A0A0K8REA0 Putative cathepsin l-like cysteine proteinase b in Ixodes ricinus

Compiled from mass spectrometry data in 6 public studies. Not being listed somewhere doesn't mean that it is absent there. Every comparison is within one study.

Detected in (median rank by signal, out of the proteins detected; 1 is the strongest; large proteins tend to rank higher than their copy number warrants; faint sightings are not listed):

midgut — no. 17 of 620 (4 studies, 3 to 40)
hemocytes — no. 29 of 220 (1 study)
eggs — no. 120 of 210 (1 study)

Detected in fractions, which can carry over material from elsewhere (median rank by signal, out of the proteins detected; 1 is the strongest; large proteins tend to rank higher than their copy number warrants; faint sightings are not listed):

hemolymph plasma, blood plasma — no. 19 of 310 (1 study)

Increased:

arginine kinase RNAi knockdown vs GFP control RNAi — egg clutches of Ixodes ricinus females — 3.9× (n=3)
1 day of feeding vs unfed — midgut of adult female Ixodes ricinus ticks — 1.9× (n=3)
3 days of feeding vs unfed — midgut of adult female Ixodes ricinus ticks — 1.6× (n=3)

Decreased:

fully fed vs unfed — midgut of Ixodes ricinus nymphs — 2.7× (n=3)
4 days after detachment vs unfed — midgut of adult female Ixodes ricinus ticks — 3.3× (n=3)
6 days after detachment vs unfed — midgut of adult female Ixodes ricinus ticks — 2× (n=3)
blood feeding vs serum feeding — midgut of Ixodes ricinus nymphs — 18× (n=3)